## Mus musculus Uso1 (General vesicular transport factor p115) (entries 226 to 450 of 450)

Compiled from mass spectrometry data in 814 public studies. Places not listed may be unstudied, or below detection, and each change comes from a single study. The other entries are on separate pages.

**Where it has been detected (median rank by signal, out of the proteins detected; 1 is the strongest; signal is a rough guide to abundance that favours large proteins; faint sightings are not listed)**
• CGR8 cells: no. 1300 of 6000 (1 study)
• tail tendon: no. 830 of 2300 (1 study)
• rectus femoris muscle: no. 890 of 2700 (1 study)
• CD4+ T cells: no. 1400 of 6600 (8 studies, middle half 1200 to 1600)
• embryonic cerebral cortex: no. 1400 of 6200 (2 studies, 1300 to 1500)
• right ventricle: no. 1200 of 4900 (3 studies, 1100 to 1700)
• skeletal muscle: no. 1000 of 3300 (15 studies, middle half 810 to 1400)
• mixed forebrain culture: no. 1000 of 3300 (1 study)
• gonadal adipose tissue: no. 1400 of 6400 (1 study)
• saliva: no. 950 of 2700 (1 study)
• muscle stem cells: no. 1400 of 5900 (2 studies, 890 to 1900)
• spinal cord stem cell cultures: no. 1300 of 4900 (1 study)
• suprachiasmatic nucleus: no. 710 of 1500 (1 study)
• cortical thymic epithelial cells: no. 1000 of 2900 (1 study)
• adipose tissue: no. 1500 of 6500 (1 study)
• epididymal white adipose tissue: no. 1300 of 4800 (5 studies, 990 to 2600)
• left ventricle: no. 1300 of 4800 (5 studies, 880 to 2200)
• brain endothelial cells: no. 1200 of 4300 (5 studies, 630 to 2000)
• RIL-175 cells: no. 820 of 1900 (1 study)
• subcutaneous white adipose tissue: no. 1500 of 6100 (3 studies, 690 to 1600)
• synovial fluid cells: no. 1100 of 3100 (1 study)
• neural stem cells: no. 1100 of 3600 (4 studies, 660 to 1700)
• spinal cord: no. 1100 of 3300 (5 studies, 870 to 1700)
• skin: no. 1000 of 2700 (3 studies, 980 to 1500)
• soleus muscle: no. 1200 of 4200 (7 studies, 750 to 1600)
• extensor digitorum longus muscle: no. 1100 of 3400 (2 studies, 920 to 1300)
• preCFU-E bone marrow progenitors: no. 1300 of 4400 (1 study)
• aortic root: no. 970 of 2400 (1 study)
• EpH4 cells: no. 840 of 1800 (1 study)
• cerebellum: no. 1200 of 3600 (11 studies, middle half 1100 to 1400)
• inhibitory forebrain neurons: no. 1200 of 3800 (1 study)
• aortic arch: no. 890 of 1900 (2 studies, 370 to 1400)
• peripheral nerve: no. 1100 of 2900 (1 study)
• pluripotent stem cells: no. 1700 of 7000 (1 study)
• tendon: no. 1100 of 3000 (2 studies, 1000 to 1200)
• bone marrow neutrophils: no. 1300 of 4000 (3 studies, 950 to 2000)
• γδT17 cells: no. 1600 of 6100 (1 study)
• CT26 cells: no. 940 of 2100 (1 study)
• gastrocnemius muscle: no. 1300 of 3800 (4 studies, 1000 to 1600)
• immortalized bone marrow-derived macrophages: no. 1400 of 4400 (5 studies, 440 to 2000)
• brown adipose tissue: no. 1400 of 4500 (10 studies, middle half 1200 to 1700)
• heart: no. 1300 of 4000 (28 studies, middle half 1000 to 1700)
• Hepa 1-6 cells: no. 1900 of 7800 (1 study)
• nucleus accumbens: no. 930 of 1900 (3 studies, 750 to 930)
• leukemia stem cells: no. 1700 of 6100 (2 studies, 1200 to 2200)
• colon enterocytes: no. 840 of 1500 (1 study)
• frontal cortex: no. 1600 of 5400 (2 studies, 1400 to 1800)
• cortical GFP-negative cells: no. 1400 of 3900 (2 studies, 1200 to 1600)
• preMegE bone marrow progenitors: no. 1400 of 4200 (1 study)
• hepatocellular carcinoma tumor: no. 720 of 1100 (1 study)
• flexor digitorum brevis muscle: no. 900 of 1700 (1 study)
• cecal submucosal edema: no. 1000 of 2100 (1 study)
• cochlea: no. 800 of 1300 (1 study)
• T-cell blasts: no. 1400 of 4100 (1 study)
• lineage-negative bone marrow cells: no. 1400 of 4000 (1 study)
• femur: no. 1800 of 6200 (1 study)
• glomerulus: no. 1500 of 4200 (5 studies, 680 to 2100)
• dorsal root ganglion macrophages: no. 990 of 1900 (1 study)
• triceps brachii muscle: no. 1000 of 2000 (1 study)
• type II pneumocytes: no. 930 of 1600 (1 study)
• kidney cortex: no. 960 of 1700 (2 studies, 950 to 980)
• tibialis anterior muscle: no. 1200 of 2500 (2 studies, 950 to 1400)
• brainstem: no. 1600 of 5000 (2 studies, 1200 to 2000)
• trachea: no. 780 of 1100 (1 study)
• bone marrow: no. 1600 of 4400 (4 studies, 1300 to 1800)
• medial forebrain bundle: no. 900 of 1500 (1 study)
• marginal zone B cells: no. 1700 of 4900 (1 study)
• splenic marginal zone B cells: no. 1700 of 4900 (1 study)
• BMA3.1A7 cells: no. 1800 of 5500 (1 study)
• olfactory bulb: no. 1400 of 3600 (3 studies, 1200 to 1900)
• monocytic MDSCs: no. 1000 of 1900 (1 study)
• aorta: no. 1500 of 4000 (4 studies, 940 to 1800)
• ventral mesencephalon: no. 920 of 1500 (1 study)
• Y1 cells: no. 1400 of 3400 (1 study)
• pancreatic cancer organoids: no. 1700 of 5100 (1 study)
• colon absorptive progenitor cells: no. 1000 of 1600 (1 study)
• small intestine epithelium: no. 1600 of 4200 (2 studies, 1100 to 2200)
• forearm bone: no. 2000 of 6400 (1 study)
• dentate gyrus: no. 1500 of 3800 (2 studies)
• caudate putamen: no. 960 of 1500 (1 study)
• pre-B cells: no. 1400 of 3000 (2 studies, 1300 to 1400)
• pancreatic cancer cells: no. 2100 of 7100 (1 study)
• kidney (Mus musculus with Mouse kidney parvovirus): no. 1200 of 2100 (1 study)
• Hoxb8 progenitor cells: no. 1800 of 4800 (1 study)
• colon (Mus musculus with Citrobacter rodentium): no. 1800 of 4700 (1 study)
• pelvis: no. 2100 of 6100 (1 study)
• circle of Willis: no. 1700 of 4000 (1 study)
• colon crypt stem cells: no. 1100 of 1600 (1 study)
• heart infarct border zone: no. 1500 of 2900 (1 study)
• blood myeloid cells: no. 2100 of 6000 (1 study)
• retinal progenitor cells: no. 1900 of 4700 (1 study)
• activated T cells: no. 1300 of 2300 (1 study)
• J774A.1 cells: no. 2200 of 5900 (1 study)
• granulosa cells: no. 1600 of 3200 (1 study)
• superior mesenteric artery: no. 1400 of 2400 (1 study)
• induced regulatory T cells: no. 1900 of 3800 (1 study)
• Hoxb8-derived neutrophils: no. 1900 of 3900 (1 study)
• medial prefrontal cortex: no. 1500 of 2400 (1 study)
• Purkinje cells: no. 1600 of 2600 (1 study)
• renal proximal tubule cells: no. 1400 of 2000 (1 study)
• hematopoietic progenitor cells: no. 2600 of 6600 (1 study)
• liver-recruited macrophages: no. 2200 of 4600 (1 study)
• quadriceps muscle: no. 1800 of 3100 (3 studies, 1000 to 1900)
• calvaria: no. 2200 of 4600 (1 study)
• Hoxb8-FL cells: no. 1700 of 2600 (1 study)
• hippocampal graft (Homo sapiens with Mus musculus): no. 3100 of 7600 (1 study)
• pancreatic ductal adenocarcinoma xenograft (Homo sapiens with Mus musculus): no. 1900 of 2800 (1 study)
• mammary xenograft tumor (Homo sapiens with Mus musculus): no. 5000 of 8300 (1 study)

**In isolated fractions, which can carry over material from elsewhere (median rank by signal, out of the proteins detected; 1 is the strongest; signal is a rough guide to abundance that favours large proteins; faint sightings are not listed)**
• primary myoblasts, cytoplasm: no. 160 of 3800 (1 study)
• MC3T3-E1 osteoblasts, extracellular vesicles: no. 77 of 650 (1 study)
• gastrocnemius muscle, soluble fraction: no. 240 of 4300 (1 study)
• embryonic fibroblasts, membranes: no. 290 of 3700 (1 study)
• liver, nuclear extract: no. 540 of 6500 (1 study)
• liver, post-nuclear supernatant: no. 420 of 3800 (1 study)
• pancreas, soluble fraction: no. 430 of 4000 (1 study)
• lung, nuclear extract: no. 650 of 7400 (1 study)
• intestinal organoids, mitochondria: no. 400 of 2700 (1 study)
• dermal microvascular endothelial cells, extracellular vesicles: no. 460 of 3300 (1 study)
• embryonic fibroblasts, cytoplasm: no. 370 of 2000 (1 study)
• MH-S cells, extracellular vesicles: no. 560 of 4300 (1 study)
• kidney, nuclear extract: no. 750 of 7200 (1 study)
• liver, cytoplasm: no. 740 of 6600 (1 study)
• skeletal muscle, cytosol: no. 360 of 1500 (1 study)
• astrocytes, culture medium: no. 550 of 3400 (1 study)
• liver, extracellular vesicles: no. 370 of 1400 (1 study)
• hippocampus, synaptic membranes: no. 540 of 2900 (1 study)
• small intestinal epithelial cells, cytosol: no. 710 of 4900 (1 study)
• embryonic stem cells, cytosol: no. 590 of 3300 (1 study)
• bone marrow, cytoplasm: no. 890 of 7300 (1 study)
• C2C12 cells, cytoplasm: no. 880 of 6900 (1 study)
• gonadal white adipocytes, culture medium: no. 880 of 6900 (1 study)
• prefrontal cortex, synaptic membranes: no. 590 of 3100 (1 study)
• cerebral cortex, synaptoneurosomes: no. 1000 of 8600 (1 study)
• heart left ventricle, soluble fraction: no. 700 of 3800 (1 study)
• hippocampus, cytosol: no. 1000 of 7800 (1 study)
• SCLC cells, extracellular vesicles: no. 550 of 2300 (1 study)
• striatum, synaptosomes: no. 1000 of 7800 (1 study)
• cerebral cortex, cytosol: no. 1000 of 8200 (1 study)
• retina photoreceptor segments, photoreceptor segments: no. 670 of 3000 (1 study)
• heart, decellularized extracellular matrix: no. 640 of 2600 (1 study)
• hepatic stellate cells, cytosol: no. 710 of 3100 (1 study)
• tail tendon, soluble fraction: no. 700 of 2500 (1 study)
• cortical neuron soma, soma: no. 1100 of 5800 (1 study)
• liver, extracellular matrix: no. 740 of 2800 (1 study)
• retina outer nuclear layer, outer nuclear layer: no. 800 of 3200 (1 study)
• stem cells, chromatin: no. 970 of 4600 (1 study)
• cortical cultures, culture medium: no. 720 of 2500 (1 study)
• bone marrow, membranes: no. 1400 of 8500 (1 study)
• retina, membranes: no. 1000 of 4200 (1 study)
• brown adipocytes, mitochondria: no. 900 of 3200 (1 study)
• heart, membranes: no. 1100 of 4900 (1 study)
• GT1-7 cells, mitochondria: no. 940 of 3400 (1 study)
• brown adipose tissue, mitochondria: no. 1100 of 4300 (1 study)
• bone marrow neutrophils, neutrophil extracellular traps (Mus musculus with SFTS virus): no. 1100 of 4200 (1 study)
• brain microvessels, microvascular fragments: no. 1700 of 9100 (1 study)
• embryonic stem cells, nucleus: no. 1200 of 4200 (1 study)
• brain, synaptoneurosomes: no. 1200 of 4300 (1 study)
• brain endothelial cells, extracellular vesicles: no. 1300 of 4900 (1 study)
• cerebral cortex, synaptosomes: no. 1500 of 6400 (2 studies, 1200 to 1900)
• mesothelial cells, membranes: no. 1500 of 6000 (1 study)
• bone marrow neutrophils, neutrophil extracellular traps: no. 1400 of 4600 (1 study)
• hippocampus, synaptosomes: no. 1600 of 6400 (2 studies, 1200 to 2000)
• embryonic stem cells, chromatin: no. 2300 of 7900 (1 study)

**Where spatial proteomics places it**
• cytosol: RAW264.7 cells
• cytoplasm: liver

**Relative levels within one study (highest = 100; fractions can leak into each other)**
• intestinal villus 100, intestinal crypt (Paneth cell-enriched) 85, intestinal smooth muscle 42
• spleen 100, thymus 85, lung 28, kidney 22
• stomach 100, brain 99, lung 92, liver 83, down to heart 24
• dorsal root ganglion 100, paw skin 49, dorsal spinal cord 42, sciatic nerve 41
• fractions of neural stem cells: cytosol 100, whole 88, nucleus 35
• fractions of 4T1 cells: large extracellular vesicles 100, 2800 g pellet 67, small extracellular vesicles 59, blebbisomes 50, down to motile vesicles 16

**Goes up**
• secreted proteins in concentrated culture supernatant of mouse 9091 pancreatic cancer cells | trametinib plus nintedanib (3 days) vs untreated | 2.3x (n=3)
• secreted proteins in concentrated culture supernatant of mouse 9091 pancreatic cancer cells | trametinib plus nintedanib (7 days) vs untreated | 2.4x (n=3)
• aorta segments of adult male Ldlr-/- mice | angiotensin II infusion vs saline | 2x (n=48)
• aorta of Ldlr-deficient mice | high-fat diet vs regular chow diet, 3 months | 2.9x (n=4)
• cerebellar synaptosomes of postnatal day 14 mice | Cstb knockout vs wild type | 1.5x (n=5)
• EpCAM+ colonic epithelial cells sorted from distal colon of C57BL/6 mice | C. rodentium-attached vs non-attached cells, wild-type infection at 6 dpi | 1.6x (n=3)
• EpCAM+ colonic epithelial cells sorted from distal colon of C57BL/6 mice | C. rodentium-attached vs non-attached cells, CRM12 infection at 6 dpi | 1.4x (n=3)
• epididymal visceral white adipose tissue of mice | 4 weeks high-fat diet then 4 weeks chow vs 8 weeks regular chow | 1.8x (n=5)
• medium conditioned for 24 h by gonadal white adipose tissue adipocytes from high-fat-diet-fed mice | medium from Atg7 knockout adipocytes vs medium from wild type adipocytes, both on high-fat diet | 1.5x (n=4)
• heart tissue of mice | heterozygous Chchd10 mutant knock-in vs wild type | 1.6x (n=4)
• immortalized adult-derived mouse microglial (IMG) cells | LPS (24 h) vs untreated, in wild type cells | 1.5x (n=3)
• mini-gut organoids grown from mouse Lgr5+ intestinal stem cells in Matrigel | differentiated enterocyte-like state (Wnt inhibition with IWP-2) vs crypt-like state (Wnt stimulation with CHIR99021) | 1.9x (n=3)
• mini-gut organoids grown in Matrigel from mouse Lgr5+ intestinal stem cells | differentiated (Wnt inhibition, IWP-2) vs crypt-like (Wnt stimulation, CHIR99021) | 1.9x (n=3)
• Slc33a1 knockout KPK mouse lung cancer cells | Slc33a1 knockout with empty vector vs Slc33a1 cDNA add-back | 1.4x (n=3)
• mitochondria isolated from liver of adult C3H/HeJ mice | DEN-induced tumor vs saline-treated liver | 2.1x (n=8)
• mitochondria isolated from liver of adult C3H/HeJ mice | DEN-induced tumor vs nontumor tissue of DEN-treated mice | 4.1x (n=9)
• livers of adult female mice after 24 h fasting | hepatocyte Tsc1 knockout with RagA GTP vs wild type | 1.6x (n=4)
• mouse NIH-3T3 fibroblasts | valinomycin with oleic acid vs valinomycin alone | 1.7x (n=3)
• superior mesenteric artery of 14-week-old mice | smooth muscle-specific LRP1 knockout vs wild type | 1.6x (n=4)

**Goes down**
• conditioned medium of lethally irradiated mouse 3T3-J2 fibroblast feeder cells | low-quality vs standard-quality feeder layer, medium at 16 h | 3.2x (n=3)
• blastocysts from C57BL/6J female x PWK/PhJ male mice, cultured in vitro from 8-cell embryos vs full-grown oocytes of C57BL/6J female mice | blastocyst vs full-grown oocyte | 2x (n=2)
• CD8+ T cells from wild-type mice | CD3/CD28 stimulation for 48 h vs not stimulated, Foxk1 knockout | 1.6x (n=4)
• decellularized extracellular matrix of colon from mice | DSS colitis day 10 vs healthy | 1.9x (n=5)
• isolated colonic epithelial cells of mice | epithelial Dhps deletion vs floxed control, both infected with Citrobacter rodentium | 1.8x (n=3)
• mouse embryonic fibroblasts and early iPSC colonies during reprogramming with Yamanaka factors | CYLD-deficient vs wild-type, day 4 of reprogramming | 1.7x (n=3)
• conditioned Opti-MEM medium (secretome) of doxycycline-induced Cas9 mouse embryonic fibroblasts | Dmxl1 and Dmxl2 double knockout vs control sgRNA | 2.1x (n=5)
• mouse embryonic stem cell-derived gastruloids | 96 h vs 0 h | 1.6x (n=3)
• mouse embryonic stem cell-derived gastruloids | 120 h vs 0 h | 1.8x (n=3)
• mouse embryonic stem cell-derived gastruloids | 72 h vs 0 h | 1.7x (n=3)
• oocyte-like cells (mini-oocytes) induced in culture from mouse embryonic stem cells vs fully grown oocytes collected from ovaries of mice | 4F mini-oocytes (day 21) vs in vivo fully grown oocytes | 2x (n=3)

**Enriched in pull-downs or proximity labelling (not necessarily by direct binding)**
• Strep-Tactin pull-downs from short-term expanded primary CD4+ T cells of mice | CD5-OST pull-down vs wild-type control pull-down, not stimulated | quantified only in CD5 unstimulated (n=3)
• phagosome lumen proximity-labeling pull-downs from immortalized mouse bone marrow-derived macrophages | HRP-coated E. coli phagosome labeling vs unlabeled E. coli control | 2.8x (n=3)
• pull-downs with biotinylated peptides from sciatic nerve axoplasm of mice | R4 peptide pull-down vs N4 control peptide pull-down | 18x (n=3)

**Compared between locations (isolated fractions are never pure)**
• extracellular vesicles from mouse 4T1 breast cancer cells | MoVes vs small EVs | 3.3x lower (n=3)
• extracellular vesicles from mouse 4T1 breast cancer cells | MoVes vs large EVs | 7.1x lower (n=3)
• Mus musculus | brain capillary fraction vs whole brain lysate | 2.3x lower (n=4)
• Mus musculus synaptic membranes | cerebellum vs hippocampus, males | 2x lower (n=4)
• Mus musculus | dorsal spinal cord vs dorsal root ganglia | 2.3x lower (n=6)
• laser-capture microdissected regions of mouse small intestine | crypt region (Paneth cell-enriched) vs smooth muscle | 2x higher (n=3)
• Mus musculus nuclear extract | kidney vs liver, ZT4 | 1.5x lower (n=3)
• heart tissue of mice | left atrium vs left ventricle | 1.6x higher (n=3)
• Mus musculus | liver vs brain | 1.6x higher (n=2)
• Mus musculus | liver vs brain | 1.5x higher (n=2)
• Mus musculus nuclear extract | lung vs liver, ZT10 | 1.9x lower (n=3)
• Mus musculus | mesangial cells vs endothelial cells | 1.8x lower (n=5)
• mouse neural stem cells | nucleus vs whole cell input | 2.5x lower (n=4)
• mouse neural stem cells | nucleus vs cytosol | 2.9x lower (n=4)
• Mus musculus | pDC vs cDC1 | 1.7x higher (n=4)
• Mus musculus | pDC vs cDC2 | 2.2x higher (n=4)
• heart tissue of mice | right atrium vs right ventricle | 1.7x higher (n=3)

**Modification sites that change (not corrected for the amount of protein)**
• S717 phosphorylation (Q9Z1Z0): quiescent primary lung fibroblasts from mice, grown to confluence in culture | 32 °C vs 37 °C, both in 350 mOsm/l medium | 1.6x higher (n=2)
• S828 phosphorylation (Q9Z1Z0): ULK1/ULK2 double knockout mouse embryonic fibroblasts | HBSS starvation (1 h) vs fed DMEM, in ULK1-re-expressing cells | 1.7x higher (n=5)
• S940 phosphorylation (Q9Z1Z0): liver of adult male mice refed for 4 h after an 18 h fast | hepatocyte-specific Lkb1 knockout vs wild type, refed state | 7.3x higher (n=3)
• Y655 phosphotyrosine (Q9Z1Z0): mouse NMuMG mammary epithelial cells stably expressing the indicated construct | Fgfr2 lacking exon 18 vs full-length Fgfr2 | 2.6x lower (n=3)